## CAF17 C-terminal domain-containing protein (LOC100804156) in Glycine max

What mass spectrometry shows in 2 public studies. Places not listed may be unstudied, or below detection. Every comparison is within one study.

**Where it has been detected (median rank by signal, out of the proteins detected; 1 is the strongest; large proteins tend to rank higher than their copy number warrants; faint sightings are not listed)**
• alternative protein food  rank 2500 of 4300 (1 study)
• root  rank 3100 of 5500 (1 study)

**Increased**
• roots including hypocotyl of 4-day-old soybean seedlings, cultivar Enrei; flooding (2 days) vs non-flooded, in wild type: 1.8x (n=3)